**Macaca fascicularis CD9 – Tetraspanin**

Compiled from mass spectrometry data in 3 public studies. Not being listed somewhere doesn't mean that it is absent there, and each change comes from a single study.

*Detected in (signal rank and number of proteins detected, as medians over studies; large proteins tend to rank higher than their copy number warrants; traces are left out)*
* spinal cord	#50 of 5200 (1 study)
* cerebral cortex	#170 of 5300 (1 study)
* liver	#3000 of 4300 (1 study)

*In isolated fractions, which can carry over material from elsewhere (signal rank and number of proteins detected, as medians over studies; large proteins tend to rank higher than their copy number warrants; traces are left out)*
* cerebral cortex, synaptosomes	#2200 of 7900 (1 study)